# slc3a2b, Solute carrier family 3 member 2b in Danio rerio

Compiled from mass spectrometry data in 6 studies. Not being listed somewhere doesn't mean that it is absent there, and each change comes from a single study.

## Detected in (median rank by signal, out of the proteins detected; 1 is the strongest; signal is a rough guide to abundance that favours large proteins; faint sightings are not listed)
- PAC2 cells: rank 390 of 6400 (1 study)
- eye: rank 300 of 2700 (1 study)
- larval trunk: rank 1200 of 5700 (1 study)
- ventricle: rank 2000 of 5000 (1 study)
- atrium: rank 2600 of 5300 (1 study)
- sperm: rank 2600 of 4700 (1 study)

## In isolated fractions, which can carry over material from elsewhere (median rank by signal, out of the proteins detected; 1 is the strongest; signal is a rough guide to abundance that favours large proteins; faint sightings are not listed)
- retina photoreceptors, outer segments: rank 110 of 1000 (1 study)

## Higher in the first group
- deyolked whole zebrafish larvae | eif2b3 knockout vs wild type | 1.4-fold (n=3)

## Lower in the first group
- zebrafish PAC2 embryonic cell line cultured cells | day 18 (early stationary phase) vs day 7 (mid-exponential phase) | 1.9-fold (n=3)